# XP_020953292.1 – heterochromatin protein 1-binding protein 3 isoform X1, Sus scrofa

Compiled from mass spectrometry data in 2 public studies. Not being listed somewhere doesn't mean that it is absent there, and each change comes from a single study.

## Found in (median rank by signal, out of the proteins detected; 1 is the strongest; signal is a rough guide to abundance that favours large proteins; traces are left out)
- muscle satellite cells: rank 980 of 2700 (1 study)
- skeletal muscle (thigh): rank 960 of 1700 (1 study)
- skeletal muscle (upper arm): rank 1000 of 1600 (1 study)